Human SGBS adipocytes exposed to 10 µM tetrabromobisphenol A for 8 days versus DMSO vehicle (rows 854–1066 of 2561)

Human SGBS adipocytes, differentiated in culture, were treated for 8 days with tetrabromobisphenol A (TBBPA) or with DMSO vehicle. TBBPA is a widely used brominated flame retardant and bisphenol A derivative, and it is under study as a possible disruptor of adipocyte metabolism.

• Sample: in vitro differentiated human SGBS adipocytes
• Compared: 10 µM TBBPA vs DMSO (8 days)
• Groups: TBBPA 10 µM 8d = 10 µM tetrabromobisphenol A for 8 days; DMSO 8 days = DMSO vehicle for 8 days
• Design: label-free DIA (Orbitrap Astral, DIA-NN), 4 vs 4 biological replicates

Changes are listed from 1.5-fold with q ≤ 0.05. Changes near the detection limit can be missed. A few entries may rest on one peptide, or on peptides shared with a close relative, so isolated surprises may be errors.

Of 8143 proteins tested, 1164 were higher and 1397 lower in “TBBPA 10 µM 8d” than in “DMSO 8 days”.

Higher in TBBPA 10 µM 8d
{"gene_name": "PARP14", "accession": "Q460N5", "fold_change": "2.2×"}
{"gene_name": "GJA1", "accession": "P17302", "fold_change": "2.2×"}
{"gene_name": "ASF1A", "accession": "Q9Y294", "fold_change": "2.2×"}
{"gene_name": "SLC35C1", "accession": "Q96A29", "fold_change": "2.2×"}
{"gene_name": "DCN", "accession": "P07585", "fold_change": "2.2×"}
{"gene_name": "APP", "accession": "P05067", "fold_change": "2.2×"}
{"gene_name": "MAFG", "accession": "O15525", "fold_change": "2.2×"}
{"gene_name": "UBE2L6", "accession": "O14933", "fold_change": "2.2×"}
{"gene_name": "TMEM41A", "accession": "Q96HV5", "fold_change": "2.2×"}
{"gene_name": "CBS", "accession": "P35520", "fold_change": "2.2×"}
{"gene_name": "GAS6", "accession": "Q14393", "fold_change": "2.2×"}
{"gene_name": "PIGA", "accession": "P37287", "fold_change": "2.2×"}
{"gene_name": "AADAT", "accession": "Q8N5Z0", "fold_change": "2.2×"}
{"gene_name": "IGFBP4", "accession": "P22692", "fold_change": "2.2×"}
{"gene_name": "MBLAC2", "accession": "Q68D91", "fold_change": "2.2×"}
{"gene_name": "PRAF2", "accession": "O60831", "fold_change": "2.2×"}
{"gene_name": "HNRNPR", "accession": "O43390", "fold_change": "2.2×"}
{"gene_name": "BLOC1S2", "accession": "Q6QNY1", "fold_change": "2.2×"}
{"gene_name": "WDR43", "accession": "Q15061", "fold_change": "2.2×"}
{"gene_name": "SPHK1", "accession": "Q9NYA1", "fold_change": "2.2×"}
{"gene_name": "STAT1", "accession": "P42224", "fold_change": "2.1×"}
{"gene_name": "DEGS1", "accession": "O15121", "fold_change": "2.1×"}
{"gene_name": "ADAMTS1", "accession": "Q9UHI8", "fold_change": "2.1×"}
{"gene_name": "DAD1", "accession": "P61803", "fold_change": "2.1×"}
{"gene_name": "TLCD3A", "accession": "Q8TBR7", "fold_change": "2.1×"}
{"gene_name": "EBNA1BP2", "accession": "Q99848", "fold_change": "2.1×"}
{"gene_name": "APOD", "accession": "P05090", "fold_change": "2.1×"}
{"gene_name": "CENPV", "accession": "Q7Z7K6", "fold_change": "2.1×"}
{"gene_name": "SLC37A3", "accession": "Q8NCC5", "fold_change": "2.1×"}
{"gene_name": "ARMC9", "accession": "Q7Z3E5", "fold_change": "2.1×"}
{"gene_name": "SRPX", "accession": "P78539", "fold_change": "2.1×"}
{"gene_name": "TBC1D20", "accession": "Q96BZ9", "fold_change": "2.1×"}
{"gene_name": "RPF2", "accession": "Q9H7B2", "fold_change": "2.1×"}
{"gene_name": "KSR1", "accession": "Q8IVT5", "fold_change": "2.1×"}
{"gene_name": "PTS", "accession": "Q03393", "fold_change": "2.1×"}
{"gene_name": "SLC38A1", "accession": "Q9H2H9", "fold_change": "2.1×"}
{"gene_name": "KCNK6", "accession": "Q9Y257", "fold_change": "2.1×"}
{"gene_name": "GOLGA5", "accession": "Q8TBA6", "fold_change": "2.1×"}
{"gene_name": "FBLN1", "accession": "P23142", "fold_change": "2.1×"}
{"gene_name": "CLIP2", "accession": "Q9UDT6", "fold_change": "2.1×"}
{"gene_name": "NDFIP1", "accession": "Q9BT67", "fold_change": "2.1×"}
{"gene_name": "ASNSD1", "accession": "Q9NWL6", "fold_change": "2.1×"}
{"gene_name": "SMIM13", "accession": "P0DJ93", "fold_change": "2.1×"}
{"gene_name": "RPL22L1", "accession": "Q6P5R6", "fold_change": "2.1×"}
{"gene_name": "TUT4", "accession": "Q5TAX3", "fold_change": "2.1×"}
{"gene_name": "SLC35F6", "accession": "Q8N357", "fold_change": "2.1×"}
{"gene_name": "IER3IP1", "accession": "Q9Y5U9", "fold_change": "2.1×"}
{"gene_name": "IFI35", "accession": "P80217", "fold_change": "2.1×"}
{"gene_name": "TMED7", "accession": "Q9Y3B3", "fold_change": "2.1×"}
{"gene_name": "PLSCR1", "accession": "O15162", "fold_change": "2.1×"}
{"gene_name": "TSPAN4", "accession": "O14817", "fold_change": "2.1×"}
{"gene_name": "H1-5", "accession": "P16401", "fold_change": "2.1×"}
{"gene_name": "C11orf98", "accession": "E9PRG8", "fold_change": "2.1×"}
{"gene_name": "RAB3B", "accession": "P20337", "fold_change": "2.1×"}
{"gene_name": "SLC25A25", "accession": "Q6KCM7", "fold_change": "2.1×"}
{"gene_name": "KATNBL1", "accession": "Q9H079", "fold_change": "2.1×"}
{"gene_name": "LDAF1", "accession": "Q96B96", "fold_change": "2.1×"}
{"gene_name": "P4HB", "accession": "P07237", "fold_change": "2.1×"}
{"gene_name": "ABI3BP", "accession": "Q7Z7G0", "fold_change": "2.1×"}
{"gene_name": "PTGIS", "accession": "Q16647", "fold_change": "2.1×"}
{"gene_name": "BCL2", "accession": "P10415", "fold_change": "2.1×"}
{"gene_name": "RILPL2", "accession": "Q969X0", "fold_change": "2.1×"}
{"gene_name": "TMEM167A", "accession": "Q8TBQ9", "fold_change": "2.1×"}
{"gene_name": "POR", "accession": "P16435", "fold_change": "2.1×"}
{"gene_name": "EDEM1", "accession": "Q92611", "fold_change": "2.1×"}
{"gene_name": "DLC1", "accession": "Q96QB1", "fold_change": "2.1×"}
{"gene_name": "FBXO30", "accession": "Q8TB52", "fold_change": "2.1×"}
{"gene_name": "RAB43", "accession": "Q86YS6", "fold_change": "2.1×"}
{"gene_name": "LIMS3/LIMS4", "accession": "P0CW19", "fold_change": "2.1×"}
{"gene_name": "TOR1AIP1", "accession": "Q5JTV8", "fold_change": "2.1×"}
{"gene_name": "EMG1", "accession": "Q92979", "fold_change": "2.1×"}
{"gene_name": "TIMP2", "accession": "P16035", "fold_change": "2.1×"}
{"gene_name": "DPM1", "accession": "O60762", "fold_change": "2.1×"}
{"gene_name": "THOC2", "accession": "Q8NI27", "fold_change": "2.1×"}
{"gene_name": "EIF5", "accession": "P55010", "fold_change": "2.1×"}
{"gene_name": "PFKP", "accession": "Q01813", "fold_change": "2.1×"}
{"gene_name": "IL10RB", "accession": "Q08334", "fold_change": "2.1×"}
{"gene_name": "RRS1", "accession": "Q15050", "fold_change": "2×"}
{"gene_name": "RBM23", "accession": "Q86U06", "fold_change": "2×"}
{"gene_name": "KATNA1", "accession": "O75449", "fold_change": "2×"}
{"gene_name": "WDR54", "accession": "Q9H977", "fold_change": "2×"}
{"gene_name": "SULF1", "accession": "Q8IWU6", "fold_change": "2×"}
{"gene_name": "REEP6", "accession": "Q96HR9", "fold_change": "2×"}
{"gene_name": "MIA2", "accession": "Q96PC5", "fold_change": "2×"}
{"gene_name": "SERINC5", "accession": "Q86VE9", "fold_change": "2×"}
{"gene_name": "HSPA5", "accession": "P11021", "fold_change": "2×"}
{"gene_name": "MB21D2", "accession": "Q8IYB1", "fold_change": "2×"}
{"gene_name": "UBXN7", "accession": "O94888", "fold_change": "2×"}
{"gene_name": "KDELR1", "accession": "P24390", "fold_change": "2×"}
{"gene_name": "SH3BP4", "accession": "Q9P0V3", "fold_change": "2×"}
{"gene_name": "RIN3", "accession": "Q8TB24", "fold_change": "2×"}
{"gene_name": "GK2", "accession": "Q14410", "fold_change": "2×"}
{"gene_name": "TRIQK", "accession": "Q629K1", "fold_change": "2×"}
{"gene_name": "DCAF13", "accession": "Q9NV06", "fold_change": "2×"}
{"gene_name": "CNIH4", "accession": "Q9P003", "fold_change": "2×"}
{"gene_name": "PAPSS2", "accession": "O95340", "fold_change": "2×"}
{"gene_name": "PEMT", "accession": "Q9UBM1", "fold_change": "2×"}
{"gene_name": "TDRD7", "accession": "Q8NHU6", "fold_change": "2×"}
{"gene_name": "NUS1", "accession": "Q96E22", "fold_change": "2×"}
{"gene_name": "STX8", "accession": "Q9UNK0", "fold_change": "2×"}
{"gene_name": "SPIRE1", "accession": "Q08AE8", "fold_change": "2×"}
{"gene_name": "TMED3", "accession": "Q9Y3Q3", "fold_change": "2×"}
{"gene_name": "FAM110B", "accession": "Q8TC76", "fold_change": "2×"}
{"gene_name": "IGLL5", "accession": "B9A064", "fold_change": "2×"}
{"gene_name": "ALG2", "accession": "Q9H553", "fold_change": "2×"}
{"gene_name": "DNLZ", "accession": "Q5SXM8", "fold_change": "2×"}
{"gene_name": "GLMP", "accession": "Q8WWB7", "fold_change": "2×"}

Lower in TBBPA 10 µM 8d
{"symbol": "POFUT1", "accession": "Q9H488", "fold_change": "2.5×"}
{"symbol": "KLHL25", "accession": "Q9H0H3", "fold_change": "2.5×"}
{"symbol": "RNF10", "accession": "Q8N5U6", "fold_change": "2.5×"}
{"symbol": "TTC38", "accession": "Q5R3I4", "fold_change": "2.5×"}
{"symbol": "NIPA1", "accession": "Q7RTP0", "fold_change": "2.5×"}
{"symbol": "HIGD1A", "accession": "Q9Y241", "fold_change": "2.5×"}
{"symbol": "DDHD2", "accession": "O94830", "fold_change": "2.5×"}
{"symbol": "TRIM26", "accession": "Q12899", "fold_change": "2.5×"}
{"symbol": "SYNPO", "accession": "Q8N3V7", "fold_change": "2.4×"}
{"symbol": "ALG10", "accession": "Q5BKT4", "fold_change": "2.4×"}
{"symbol": "PHLDA3", "accession": "Q9Y5J5", "fold_change": "2.4×"}
{"symbol": "DAB2IP", "accession": "Q5VWQ8", "fold_change": "2.4×"}
{"symbol": "ZBED3", "accession": "Q96IU2", "fold_change": "2.4×"}
{"symbol": "ZDHHC24", "accession": "Q6UX98", "fold_change": "2.4×"}
{"symbol": "OVCA2", "accession": "Q8WZ82", "fold_change": "2.4×"}
{"symbol": "ACADL", "accession": "P28330", "fold_change": "2.4×"}
{"symbol": "HSPA12B", "accession": "Q96MM6", "fold_change": "2.4×"}
{"symbol": "SNCG", "accession": "O76070", "fold_change": "2.4×"}
{"symbol": "CAMKMT", "accession": "Q7Z624", "fold_change": "2.4×"}
{"symbol": "ELAC2", "accession": "Q9BQ52", "fold_change": "2.4×"}
{"symbol": "ZMYM3", "accession": "Q14202", "fold_change": "2.4×"}
{"symbol": "MPDZ", "accession": "O75970", "fold_change": "2.4×"}
{"symbol": "PRKN", "accession": "O60260", "fold_change": "2.4×"}
{"symbol": "ST6GALNAC4", "accession": "Q9H4F1", "fold_change": "2.4×"}
{"symbol": "SLC5A3", "accession": "P53794", "fold_change": "2.4×"}
{"symbol": "PPP4R3B", "accession": "Q5MIZ7", "fold_change": "2.4×"}
{"symbol": "PHKA1", "accession": "P46020", "fold_change": "2.4×"}
{"symbol": "MICALL1", "accession": "Q8N3F8", "fold_change": "2.4×"}
{"symbol": "CES1P1", "accession": "Q9UKY3", "fold_change": "2.4×"}
{"symbol": "DSE", "accession": "Q9UL01", "fold_change": "2.4×"}
{"symbol": "COL6A1", "accession": "P12109", "fold_change": "2.4×"}
{"symbol": "PIEZO1", "accession": "Q92508", "fold_change": "2.4×"}
{"symbol": "AGFG2", "accession": "O95081", "fold_change": "2.4×"}
{"symbol": "CDC42EP4", "accession": "Q9H3Q1", "fold_change": "2.4×"}
{"symbol": "MKNK2", "accession": "Q9HBH9", "fold_change": "2.4×"}
{"symbol": "CYP27A1", "accession": "Q02318", "fold_change": "2.4×"}
{"symbol": "CDNF", "accession": "Q49AH0", "fold_change": "2.4×"}
{"symbol": "PLA2G4A", "accession": "P47712", "fold_change": "2.4×"}
{"symbol": "COX15", "accession": "Q7KZN9", "fold_change": "2.4×"}
{"symbol": "MRPL43", "accession": "Q8N983", "fold_change": "2.4×"}
{"symbol": "NACC2", "accession": "Q96BF6", "fold_change": "2.4×"}
{"symbol": "COA6", "accession": "Q5JTJ3", "fold_change": "2.4×"}
{"symbol": "LGALS12", "accession": "Q96DT0", "fold_change": "2.4×"}
{"symbol": "AOX1", "accession": "Q06278", "fold_change": "2.4×"}
{"symbol": "SNUPN", "accession": "O95149", "fold_change": "2.4×"}
{"symbol": "RREB1", "accession": "Q92766", "fold_change": "2.4×"}
{"symbol": "MRPL15", "accession": "Q9P015", "fold_change": "2.4×"}
{"symbol": "KLHDC3", "accession": "Q9BQ90", "fold_change": "2.4×"}
{"symbol": "MAOA", "accession": "P21397", "fold_change": "2.4×"}
{"symbol": "ATXN7L3B", "accession": "Q96GX2", "fold_change": "2.3×"}
{"symbol": "TTC14", "accession": "Q96N46", "fold_change": "2.3×"}
{"symbol": "MRPS12", "accession": "O15235", "fold_change": "2.3×"}
{"symbol": "MEAF6", "accession": "Q9HAF1", "fold_change": "2.3×"}
{"symbol": "TMEM150A", "accession": "Q86TG1", "fold_change": "2.3×"}
{"symbol": "ALDOC", "accession": "P09972", "fold_change": "2.3×"}
{"symbol": "PCDHGC3", "accession": "Q9UN70", "fold_change": "2.3×"}
{"symbol": "COA5", "accession": "Q86WW8", "fold_change": "2.3×"}
{"symbol": "COL14A1", "accession": "Q05707", "fold_change": "2.3×"}
{"symbol": "TMEM38A", "accession": "Q9H6F2", "fold_change": "2.3×"}
{"symbol": "MALSU1", "accession": "Q96EH3", "fold_change": "2.3×"}
{"symbol": "RETREG1", "accession": "Q9H6L5", "fold_change": "2.3×"}
{"symbol": "LRIG1", "accession": "Q96JA1", "fold_change": "2.3×"}
{"symbol": "SHISA4", "accession": "Q96DD7", "fold_change": "2.3×"}
{"symbol": "SVBP", "accession": "Q8N300", "fold_change": "2.3×"}
{"symbol": "SLIRP", "accession": "Q9GZT3", "fold_change": "2.3×"}
{"symbol": "ATG2A", "accession": "Q2TAZ0", "fold_change": "2.3×"}
{"symbol": "GRAMD4", "accession": "Q6IC98", "fold_change": "2.3×"}
{"symbol": "RCC1L", "accession": "Q96I51", "fold_change": "2.3×"}
{"symbol": "RBFA", "accession": "Q8N0V3", "fold_change": "2.3×"}
{"symbol": "MRPL20", "accession": "Q9BYC9", "fold_change": "2.3×"}
{"symbol": "TNPO2", "accession": "O14787", "fold_change": "2.3×"}
{"symbol": "PTCD1", "accession": "O75127", "fold_change": "2.3×"}
{"symbol": "NHERF1", "accession": "O14745", "fold_change": "2.3×"}
{"symbol": "MTERF2", "accession": "Q49AM1", "fold_change": "2.3×"}
{"symbol": "SCAI", "accession": "Q8N9R8", "fold_change": "2.3×"}
{"symbol": "ACAD10", "accession": "Q6JQN1", "fold_change": "2.3×"}
{"symbol": "MRPL18", "accession": "Q9H0U6", "fold_change": "2.3×"}
{"symbol": "TMEM63B", "accession": "Q5T3F8", "fold_change": "2.3×"}
{"symbol": "PDE8A", "accession": "O60658", "fold_change": "2.3×"}
{"symbol": "FRMD8", "accession": "Q9BZ67", "fold_change": "2.3×"}
{"symbol": "MRPL54", "accession": "Q6P161", "fold_change": "2.3×"}
{"symbol": "BAZ2A", "accession": "Q9UIF9", "fold_change": "2.3×"}
{"symbol": "PANK2", "accession": "Q9BZ23", "fold_change": "2.3×"}
{"symbol": "GPATCH11", "accession": "Q8N954", "fold_change": "2.3×"}
{"symbol": "C2CD2", "accession": "Q9Y426", "fold_change": "2.3×"}
{"symbol": "MLXIPL", "accession": "Q9NP71", "fold_change": "2.3×"}
{"symbol": "ADARB1", "accession": "P78563", "fold_change": "2.3×"}
{"symbol": "NABP2", "accession": "Q9BQ15", "fold_change": "2.3×"}
{"symbol": "QKI", "accession": "Q96PU8", "fold_change": "2.3×"}
{"symbol": "ALG1", "accession": "Q9BT22", "fold_change": "2.3×"}
{"symbol": "NME6", "accession": "O75414", "fold_change": "2.3×"}
{"symbol": "PIGH", "accession": "Q14442", "fold_change": "2.3×"}
{"symbol": "FMO5", "accession": "P49326", "fold_change": "2.3×"}
{"symbol": "GHR", "accession": "P10912", "fold_change": "2.3×"}
{"symbol": "DMPK", "accession": "Q09013", "fold_change": "2.3×"}
{"symbol": "CLUH", "accession": "O75153", "fold_change": "2.3×"}
{"symbol": "MRPL38", "accession": "Q96DV4", "fold_change": "2.2×"}
{"symbol": "ATXN1L", "accession": "P0C7T5", "fold_change": "2.2×"}
{"symbol": "TMEM63A", "accession": "O94886", "fold_change": "2.2×"}
{"symbol": "JAG1", "accession": "P78504", "fold_change": "2.2×"}
{"symbol": "MPP7", "accession": "Q5T2T1", "fold_change": "2.2×"}
{"symbol": "UBA7", "accession": "P41226", "fold_change": "2.2×"}
{"symbol": "MAST3", "accession": "O60307", "fold_change": "2.2×"}
{"symbol": "AS3MT", "accession": "Q9HBK9", "fold_change": "2.2×"}
{"symbol": "ALG8", "accession": "Q9BVK2", "fold_change": "2.2×"}
{"symbol": "ATN1", "accession": "P54259", "fold_change": "2.2×"}